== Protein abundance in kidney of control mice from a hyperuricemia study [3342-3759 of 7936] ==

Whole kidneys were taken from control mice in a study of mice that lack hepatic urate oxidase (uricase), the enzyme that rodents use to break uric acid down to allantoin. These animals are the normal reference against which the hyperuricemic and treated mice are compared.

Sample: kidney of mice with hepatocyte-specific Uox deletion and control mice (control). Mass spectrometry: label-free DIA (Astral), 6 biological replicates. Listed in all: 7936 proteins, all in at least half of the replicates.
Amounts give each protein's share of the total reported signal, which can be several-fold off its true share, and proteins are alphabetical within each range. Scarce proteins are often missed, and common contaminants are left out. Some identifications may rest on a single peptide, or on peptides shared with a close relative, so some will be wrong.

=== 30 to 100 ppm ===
symbol	protein name
4931408C20Rik	RIKEN cDNA 4931408C20 gene
Abcb10	ATP-binding cassette sub-family B member 10, mitochondrial
Abcc1	Multidrug resistance-associated protein 1
Afg3l1	Mitochondrial inner membrane m-AAA protease component AFG3L1
Aldoc	Fructose-bisphosphate aldolase C
Alg2	Alpha-1,3/1,6-mannosyltransferase ALG2
Angel2	Protein angel homolog 2
Aoah	Acyloxyacyl hydrolase
Apom	Apolipoprotein M
Arf3	ADP-ribosylation factor 3
Arhgap10	Rho GTPase-activating protein 10
Arl8a	ADP-ribosylation factor-like protein 8A
Armh3	Armadillo-like helical domain-containing protein 3
Atpaf1	ATP synthase mitochondrial F1 complex assembly factor 1
Bax	Apoptosis regulator BAX
Bcas2	Pre-mRNA-splicing factor SPF27
Bles03	UPF0696 protein C11orf68 homolog
Card19	Caspase recruitment domain-containing protein 19
Casp3	Caspase-3
Cetn2	Centrin-2
Cgref1	Cell growth regulator with EF hand domain protein 1
Clip2	CAP-Gly domain-containing linker protein 2
Cmc4	Cx9C motif-containing protein 4
Col5a1	Collagen alpha-1(V) chain
Cygb	Cytoglobin
Dcaf8	DDB1- and CUL4-associated factor 8
Ddx21	Nucleolar RNA helicase 2
Ddx23	RNA helicase
Dmd	Dystrophin
Dnaaf1	Dynein axonemal assembly factor 1
Dnajc9	DnaJ homolog subfamily C member 9
Efl1	Elongation factor-like GTPase 1
Ei24	Etoposide-induced protein 2.4
Eipr1	EARP and GARP complex-interacting protein 1
Elmo3	Engulfment and cell motility protein 3
Erap1	Endoplasmic reticulum aminopeptidase 1
Fbn1	Fibrillin-1
FRRS1	Ferric-chelate reductase 1
Ganc	Neutral alpha-glucosidase C
Ghdc	GH3 domain-containing protein
Git1	ARF GTPase-activating protein GIT1
Grb7	Growth factor receptor-bound protein 7
Gsk3b	Glycogen synthase kinase-3 beta
Hdac6	Protein deacetylase HDAC6
Hs2st1	Heparan sulfate 2-O-sulfotransferase 1
Igfbp4	Insulin-like growth factor-binding protein 4
Igh-VJ558	Ig-like domain-containing protein
Ighv1-15	Immunoglobulin heavy variable 1-15
Ighv1-76	Immunoglobulin heavy variable 1-76
Inpp5b	Type II inositol 1,4,5-trisphosphate 5-phosphatase
Kdm6a	Lysine-specific demethylase 6A
Kirrel3	Kin of IRRE-like protein 3
Klkb1	Plasma kallikrein
Lgals3bp	Galectin-3-binding protein
Lrrc1	Leucine-rich repeat-containing protein 1
Lsm12	Protein LSM12
Marcks	Myristoylated alanine-rich C-kinase substrate
Mia2	Melanoma inhibitory activity protein 2
Mlxip	MLX-interacting protein
Mocs1	Molybdenum cofactor biosynthesis protein 1
Mon2	Protein MON2 homolog
Mov10	Putative helicase MOV-10
Mrps10	Small ribosomal subunit protein uS10m
Mrps16	Small ribosomal subunit protein bS16m
Mtg1	Mitochondrial ribosome-associated GTPase 1
Mtif3	Translation initiation factor IF-3, mitochondrial
Mzb1	Marginal zone B- and B1-cell-specific protein
Nphs1	Nephrin
Oga	Protein O-GlcNAcase
Ogt	UDP-N-acetylglucosamine--peptide N-acetylglucosaminyltransferase 110 kDa subunit
Osbpl9	Oxysterol-binding protein-related protein 9
Pcmtd1	Protein-L-isoaspartate O-methyltransferase domain-containing protein 1
Pdia6	Protein disulfide-isomerase A6
Pdxdc1	Pyridoxal-dependent decarboxylase domain-containing protein 1
Pet100	Protein PET100 homolog, mitochondrial
Phactr4	Phosphatase and actin regulator 4
Pigs	GPI-anchor transamidase component PIGS
Pkp2	Plakophilin-2
Pld3	5'-3' exonuclease PLD3
Pofut2	GDP-fucose protein O-fucosyltransferase 2
Ppm1g	Protein phosphatase 1G
Ppp1r12c	Protein phosphatase 1 regulatory subunit 12C
Ppp2r5c	Serine/threonine-protein phosphatase 2A 56 kDa regulatory subunit gamma isoform
Prkag1	5'-AMP-activated protein kinase subunit gamma-1
Prpf6	Pre-mRNA-processing factor 6
Ptdss2	Phosphatidylserine synthase 2
Rab24	Ras-related protein Rab-24
Rab3gap2	Rab3 GTPase-activating protein non-catalytic subunit
Rab4b	Ras-related protein Rab-4B
Rabac1	Prenylated Rab acceptor protein 1
Rabl6	Rab-like protein 6
Rbm14	RNA-binding protein 14
Rbm17	Splicing factor 45
Rbm27	RNA-binding protein 27
Reep6	Receptor expression-enhancing protein 6
Rgn	Regucalcin
Rhoc	Rho-related GTP-binding protein RhoC
Robo2	Roundabout homolog 2
Rpe	Ribulose-phosphate 3-epimerase
Rpia	Ribose-5-phosphate isomerase
Scamp4	Secretory carrier-associated membrane protein 4
Scfd1	Sec1 family domain-containing protein 1
Scyl1	N-terminal kinase-like protein
Sf3b5	Splicing factor 3B subunit 5
Sfrp1	Secreted frizzled-related protein 1
Sh3pxd2a	SH3 and PX domain-containing protein 2A
Slc13a2	Solute carrier family 13 member 2
Slc22a7	Solute carrier family 22 member 7
Slc25a35	Solute carrier family 25 member 35
Slc27a4	Long-chain fatty acid transport protein 4
Slfn5	Schlafen family member 5
Smarca4	SWI/SNF-related matrix-associated actin-dependent regulator of chromatin subfamily A member 4
Smarcd2	SWI/SNF-related matrix-associated actin-dependent regulator of chromatin subfamily D member 2
Smurf1	E3 ubiquitin-protein ligase SMURF1
Snf8	Vacuolar-sorting protein SNF8
Snrpb2	U2 small nuclear ribonucleoprotein B''
Snx17	Sorting nexin-17
Snx18	Sorting nexin-18
Sppl2a	Signal peptide peptidase-like 2A
Srsf9	Serine/arginine-rich splicing factor 9
Stat1	Signal transducer and activator of transcription 1
Tapbp	Tapasin
Tbl1xr1	F-box-like/WD repeat-containing protein TBL1XR1
Tgfbi	Transforming growth factor-beta-induced protein ig-h3
Thyn1	Thymocyte nuclear protein 1
Timm17b	Mitochondrial import inner membrane translocase subunit Tim17-B
Tmem160	Transmembrane protein 160
Tmem176b	Transmembrane protein 176B
Tmem9	Proton-transporting V-type ATPase complex assembly regulator TMEM9
Tmppe	Transmembrane protein with metallophosphoesterase domain
Tram1	Translocating chain-associated membrane protein 1
Trappc6b	Trafficking protein particle complex subunit 6B
Trappc9	Trafficking protein particle complex subunit 9
Trio	Triple functional domain protein
Trmt10c	tRNA methyltransferase 10 homolog C
Uba5	Ubiquitin-like modifier-activating enzyme 5
Ube2r2	Ubiquitin-conjugating enzyme E2 R2
Vipas39	Spermatogenesis-defective protein 39 homolog
Vps11	Vacuolar protein sorting-associated protein 11 homolog
Vps18	Vacuolar protein sorting-associated protein 18 homolog
Xrn2	5'-3' exoribonuclease 2
Yes1	Tyrosine-protein kinase Yes
Zc3h14	Zinc finger CCCH domain-containing protein 14
Zc3hav1	Zinc finger CCCH-type antiviral protein 1
Zhx2	Zinc fingers and homeoboxes protein 2

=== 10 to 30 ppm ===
gene name	name
Abcd1	ATP-binding cassette sub-family D member 1
Abcf2	ATP-binding cassette sub-family F member 2
Abhd5	1-acylglycerol-3-phosphate O-acyltransferase ABHD5
Acbd3	Golgi resident protein GCP60
Actr10	Actin-related protein 10
Ada	Adenosine deaminase
Adamtsl4	ADAMTS-like protein 4
Adck5	Uncharacterized aarF domain-containing protein kinase 5
Adprh	ADP-ribosylhydrolase ARH1
Ankrd28	Serine/threonine-protein phosphatase 6 regulatory ankyrin repeat subunit A
Ap1s1	AP-1 complex subunit sigma-1A
Araf	Serine/threonine-protein kinase A-Raf
Arhgap27	Rho GTPase-activating protein 27
Arhgef2	Rho guanine nucleotide exchange factor 2
Arih1	E3 ubiquitin-protein ligase ARIH1
Arl6	ADP-ribosylation factor-like protein 6
Arvcf	Splicing regulator ARVCF
Asah2	Neutral ceramidase
Asrgl1	Isoaspartyl peptidase/L-asparaginase
Atp1a2	Sodium/potassium-transporting ATPase subunit alpha-2
Atp2a3	Sarcoplasmic/endoplasmic reticulum calcium ATPase 3
Bag2	BAG family molecular chaperone regulator 2
Bag6	Large proline-rich protein BAG6
Brd4	Bromodomain-containing protein 4
C4bpa	C4b-binding protein
Camk1	Calcium/calmodulin-dependent protein kinase type 1
Camsap2	Calmodulin-regulated spectrin-associated protein 2
Casd1	N-acetylneuraminate (7)9-O-acetyltransferase
Casp8	Caspase-8
Cast	Calpastatin
Cct6b	T-complex protein 1 subunit zeta-2
Cd59a	CD59A glycoprotein
Cdipt	CDP-diacylglycerol--inositol 3-phosphatidyltransferase
Cirbp	Cold-inducible RNA-binding protein
Ckap4	Cytoskeleton-associated protein 4
Clptm1	Putative lipid scramblase CLPTM1
Clrn3	Clarin-3
Cmc1	COX assembly mitochondrial protein homolog
Colgalt1	Procollagen galactosyltransferase 1
Commd10	COMM domain-containing protein 10
Commd9	COMM domain-containing protein 9
Cpn2	Carboxypeptidase N subunit 2
Cpsf1	Cleavage and polyadenylation specificity factor subunit 1
Creld2	Protein disulfide isomerase Creld2
Crnkl1	Crooked neck-like protein 1
Csnk1d	Casein kinase I isoform delta
Cux1	Protein CASP
Dguok	Deoxyguanosine kinase, mitochondrial
Dhrs13	Dehydrogenase/reductase SDR family member 13
Diaph1	Protein diaphanous homolog 1
Diaph2	Protein diaphanous homolog 2
Dnah2	Dynein axonemal heavy chain 2
Dnajb1	DnaJ homolog subfamily B member 1
Dock7	Dedicator of cytokinesis protein 7
Dtnb	Dystrobrevin beta
Dynlt1	Dynein light chain Tctex-type 1
Efnb2	Ephrin-B2
Eif2a	Eukaryotic translation initiation factor 2A
Eif4h	Eukaryotic translation initiation factor 4H
Emc6	ER membrane protein complex subunit 6
Emd	Emerin
Enpp1	Ectonucleotide pyrophosphatase/phosphodiesterase family member 1
Entpd4	Ectonucleoside triphosphate diphosphohydrolase 4
Epn3	Epsin-3
Eppk1	Epiplakin
Eps15	Epidermal growth factor receptor substrate 15
Exoc8	Exocyst complex component 8
Exosc4	Exosome complex component RRP41
F9	Coagulation factor IX
Fam114a2	Protein FAM114A2
Far1	Fatty acyl-CoA reductase 1
Fars2	Phenylalanine--tRNA ligase, mitochondrial
Fblim1	Filamin-binding LIM protein 1
Fbxo22	F-box only protein 22
Fhip1b	FHF complex subunit HOOK-interacting protein 1B
Fmnl3	Formin-like protein 3
Fntb	Protein farnesyltransferase subunit beta
Frmd8	FERM domain-containing protein 8
Fto	Alpha-ketoglutarate-dependent dioxygenase FTO
Fundc1	FUN14 domain-containing protein 1
Fxyd1	Phospholemman
Gbf1	MKIAA0248 protein
Gde1	Glycerophosphodiester phosphodiesterase 1
Git2	ARF GTPase-activating protein GIT2
Glt28d2	N-acetylglucosaminyldiphosphodolichol N-acetylglucosaminyltransferase
Glyr1	Cytokine-like nuclear factor N-PAC
Gmpr2	GMP reductase 2
Gnpda2	Glucosamine-6-phosphate deaminase 2
Golga2	Golgin subfamily A member 2
Gpt2	Alanine aminotransferase 2
Gspt2	Eukaryotic peptide chain release factor GTP-binding subunit ERF3B
Gtf2b	Transcription initiation factor IIB
Gtf3c2	General transcription factor 3C polypeptide 2
Guca2b	Guanylate cyclase activator 2B
Guf1	Translation factor Guf1, mitochondrial
Hax1	HCLS1-associated protein X-1
Hbs1l	HBS1-like protein
Hdgfl2	Hepatoma-derived growth factor-related protein 2
Heatr5b	HEAT repeat-containing protein 5B
Hectd1	E3 ubiquitin-protein ligase HECTD1
Herc4	Probable E3 ubiquitin-protein ligase HERC4
Hgsnat	Heparan-alpha-glucosaminide N-acetyltransferase
Hnrnph3	Heterogeneous nuclear ribonucleoprotein H3
Hspa14	Heat shock 70 kDa protein 14
Hspb1	Heat shock protein beta-1
Ifi30	Gamma-interferon-inducible lysosomal thiol reductase
Ighv1-62-1	Immunoglobulin heavy variable 1-62-1
Ighv6-6	Immunoglobulin heavy variable 6-6
Igkv10-95	Immunoglobulin kappa variable 10-95
Igkv3-5	Immunoglobulin kappa chain variable 3-5
Igkv6-17	Immunoglobulin kappa variable 6-17
Insr	Insulin receptor
Ints5	Integrator complex subunit 5
Iqsec1	IQ motif and SEC7 domain-containing protein 1
Kpna4	Importin subunit alpha-3
Krt19	Keratin, type I cytoskeletal 19
Lcat	Phosphatidylcholine-sterol acyltransferase
Lemd3	Inner nuclear membrane protein Man1
Lgalsl	Galectin-related protein
Lig3	DNA ligase 3
Lin7a	Protein lin-7 homolog A
Lmtk2	Serine/threonine-protein kinase LMTK2
Lrrc7	Leucine-rich repeat-containing protein 7
Lrrfip2	Leucine-rich repeat flightless-interacting protein 2
Lsm3	U6 snRNA-associated Sm-like protein LSm3
Magi2	Membrane-associated guanylate kinase, WW and PDZ domain-containing protein 2
Man2c1	Alpha-mannosidase 2C1
Map1lc3b	Microtubule-associated protein 1 light chain 3 beta
Map2k3	Dual specificity mitogen-activated protein kinase kinase 3
Map2k4	Dual specificity mitogen-activated protein kinase kinase 4
Mapkapk2	MAP kinase-activated protein kinase 2
Mapkapk5	MAP kinase-activated protein kinase 5
Mcam	Cell surface glycoprotein MUC18
Mepce	7SK snRNA methylphosphate capping enzyme
Met	Hepatocyte growth factor receptor
Mfap2	Microfibrillar-associated protein 2
Mfn1	Mitofusin-1
Mgat2	Alpha-1,6-mannosyl-glycoprotein 2-beta-N-acetylglucosaminyltransferase
Mief1	Mitochondrial dynamics protein MID51
Morf4l1	Mortality factor 4-like protein 1
Mpdu1	Mannose-P-dolichol utilization defect 1 protein
Mrpl19	Large ribosomal subunit protein bL19m
Mrpl21	Large ribosomal subunit protein bL21m
Mrpl55	Large ribosomal subunit protein mL55
Mrps11	Small ribosomal subunit protein uS11m
Mrps17	Small ribosomal subunit protein uS17m
Mrps24	Small ribosomal subunit protein uS3m
Mrps31	Small ribosomal subunit protein mS31
Msrb3	Methionine-R-sulfoxide reductase B3, mitochondrial
Muc5ac	Mucin 5, subtypes A and C, tracheobronchial/gastric
Naa35	N-alpha-acetyltransferase 35, NatC auxiliary subunit
Naa50	N-alpha-acetyltransferase 50
Naalad2	N-acetylated-alpha-linked acidic dipeptidase 2
Naglu	Naglu
Ncbp1	Nuclear cap-binding protein subunit 1
Nck2	Cytoplasmic protein NCK2
Ncoa5	Nuclear receptor coactivator 5
Necap2	Adaptin ear-binding coat-associated protein 2
Nhlrc3	NHL repeat-containing protein 3
Nipsnap3b	Protein NipSnap homolog 3B
Nlrx1	NLR family member X1
Nop10	H/ACA ribonucleoprotein complex subunit 3
Nup43	Nucleoporin Nup43
Nup88	Nuclear pore complex protein Nup88
Ormdl2	ORM1-like protein 2
Osbpl1a	Oxysterol-binding protein-related protein 1
Papln	Papilin
Patj	InaD-like protein
Pcna	Proliferating cell nuclear antigen
Pdcd5	Programmed cell death protein 5
Pde12	2',5'-phosphodiesterase 12
Pdia5	Protein disulfide-isomerase A5
Pds5b	Sister chromatid cohesion protein PDS5 homolog B
Pex11b	Peroxisomal membrane protein 11B
Pgm5	Phosphoglucomutase-like protein 5
Pip4k2a	Phosphatidylinositol 5-phosphate 4-kinase type-2 alpha
Plcb3	1-phosphatidylinositol 4,5-bisphosphate phosphodiesterase beta-3
Plcd1	1-phosphatidylinositol 4,5-bisphosphate phosphodiesterase delta-1
Pllp	Plasmolipin
Plpp2	Phospholipid phosphatase 2
Postn	Periostin
Prkaa2	5'-AMP-activated protein kinase catalytic subunit alpha-2
Ptpn13	Tyrosine-protein phosphatase non-receptor type 13
Ptpra	Protein tyrosine phosphatase, receptor type, A
Q7M084	Kininogen, LMW
Rab27a	Ras-related protein Rab-27A
Rabif	Guanine nucleotide exchange factor MSS4
Rap1gap	Rap1 GTPase-activating protein 1
Rapgef2	Rap guanine nucleotide exchange factor 2
Rasip1	Ras-interacting protein 1
Rcc2	Protein RCC2
Rdh11	Retinol dehydrogenase 11
Relch	RAB11-binding protein RELCH
Rem1	GTP-binding protein REM 1
Rgl3	Ral guanine nucleotide dissociation stimulator-like 3
Rmnd1	Required for meiotic nuclear division protein 1 homolog
Rnf213	E3 ubiquitin-protein ligase RNF213
Rock1	Rho-associated protein kinase 1
Rpl22l1	Ribosomal protein eL22-like 1
Rragc	Ras-related GTP-binding protein C
Sarnp	SAP domain-containing ribonucleoprotein
Scrib	Protein scribble homolog
Sema4b	Semaphorin-4B
Serpina3n	Serine protease inhibitor A3N
Serpinf1	Pigment epithelium-derived factor
Sh3glb2	Endophilin-B2
Sh3tc1	SH3 domain and tetratricopeptide repeats 1
Sipa1l1	Signal-induced proliferation-associated 1-like protein 1
Slc11a2	Natural resistance-associated macrophage protein 2
Slc22a22	Solute carrier family 22 member 22
Slc25a19	Mitochondrial thiamine pyrophosphate carrier
Slc6a13	Sodium- and chloride-dependent GABA transporter 2
Slc6a8	Sodium- and chloride-dependent creatine transporter 1
Slc9a3	Sodium/hydrogen exchanger 3
Slco1a4	Solute carrier organic anion transporter family member 1A4
Smarca5	SWI/SNF-related matrix-associated actin-dependent regulator of chromatin subfamily A member 5
Smarcb1	SWI/SNF-related matrix-associated actin-dependent regulator of chromatin subfamily B member 1
Smarce1	SWI/SNF-related matrix-associated actin-dependent regulator of chromatin subfamily E member 1
Snrpf	Small nuclear ribonucleoprotein F
Snta1	Alpha-1-syntrophin
Snx15	Sorting nexin-15
Snx8	Sorting nexin-8
Son	Protein SON
Spink1	Serine protease inhibitor Kazal-type 1
Srp14	Signal recognition particle 14 kDa protein
Srsf4	Serine/arginine-rich splicing factor 4
Ssh3	Protein phosphatase Slingshot homolog 3
Stoml3	Stomatin-like protein 3
Stxbp5	Syntaxin-binding protein 5
Syap1	Synapse-associated protein 1
Sympk	Symplekin
Syne1	Nesprin-1
Tanc1	Protein TANC1
Tap2	Antigen peptide transporter 2
Tax1bp3	Tax1-binding protein 3
Tbc1d8b	TBC1 domain family member 8B
Tbcd	Tubulin-specific chaperone D
Tfcp2	Alpha-globin transcription factor CP2
Them6	Protein THEM6
Thrsp	Thyroid hormone-inducible hepatic protein
Thsd7a	Thrombospondin type-1 domain-containing protein 7A
Tmem131	Transmembrane protein 131
Tnip2	TNFAIP3-interacting protein 2
Tns3	Tensin-3
Top1mt	DNA topoisomerase I, mitochondrial
Trappc1	Trafficking protein particle complex subunit 1
Trim2	Tripartite motif-containing protein 2
Tsen34	tRNA-splicing endonuclease subunit Sen34
Tspan4	Tetraspanin-4
Tstd1	Thiosulfate sulfurtransferase (rhodanese)-like domain containing 1
Ttc9c	Tetratricopeptide repeat protein 9C
Ube2h	Ubiquitin-conjugating enzyme E2 H
Ubl4a	Ubiquitin-like protein 4A
Ubxn6	UBX domain-containing protein 6
Ufsp2	Ufm1-specific protease 2
Unc45a	Protein unc-45 homolog A
Usp15	Ubiquitin carboxyl-terminal hydrolase 15
Usp2	Ubiquitin carboxyl-terminal hydrolase 2
Usp24	Ubiquitin carboxyl-terminal hydrolase 24
Vac14	Protein VAC14 homolog
Vamp7	Vesicle-associated membrane protein 7
Vasp	Vasodilator-stimulated phosphoprotein
Vps13a	Intermembrane lipid transfer protein VPS13A
Vps52	Vacuolar protein sorting-associated protein 52 homolog
Wapl	Wings apart-like protein homolog
Washc3	WASH complex subunit 3
Washc4	WASH complex subunit 4
Wdr77	Methylosome protein WDR77
Xpc	DNA repair protein complementing XP-C cells homolog
Ylpm1	YLP motif-containing protein 1
Yy1	Transcriptional repressor protein YY1
Zbtb20	Zinc finger and BTB domain-containing protein 20
Zc3h15	Zinc finger CCCH domain-containing protein 15